Calreticulin (Os05g0507300), Oryza sativa

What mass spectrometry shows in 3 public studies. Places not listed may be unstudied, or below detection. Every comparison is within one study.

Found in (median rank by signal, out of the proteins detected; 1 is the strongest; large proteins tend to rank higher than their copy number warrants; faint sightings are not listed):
leaf	#2800 of 6800 (2 studies, 1100 to 4500)
shoot	#2800 of 4300 (1 study)
shoot (Oryza sativa with Rhizoctonia solani)	#2800 of 4300 (1 study)